# fumarylacetoacetase (fahA) in Bordetella pertussis

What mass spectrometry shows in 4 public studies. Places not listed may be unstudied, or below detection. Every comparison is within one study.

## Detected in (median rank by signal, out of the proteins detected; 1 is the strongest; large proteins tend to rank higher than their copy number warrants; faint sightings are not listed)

* cultured cells; no. 700 of 1500 (4 studies, 350 to 820)

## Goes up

* Bordetella pertussis Tohama I cultured in Steiner-Scholte medium | hfq deletion vs wild type, both in iron-replete medium | 2-fold (n=4)
* Bordetella pertussis Tohama I cultured in Steiner-Scholte medium | hfq deletion vs wild type, both in iron-depleted medium | 2.9-fold (n=4)

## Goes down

* Bordetella pertussis Tohama I cultured in Steiner-Scholte medium | iron-depleted vs iron-replete medium, wild type | 3.7-fold (n=4)
* Bordetella pertussis Tohama I cultured in Steiner-Scholte medium | iron-depleted vs iron-replete medium, hfq mutant | 2.7-fold (n=4)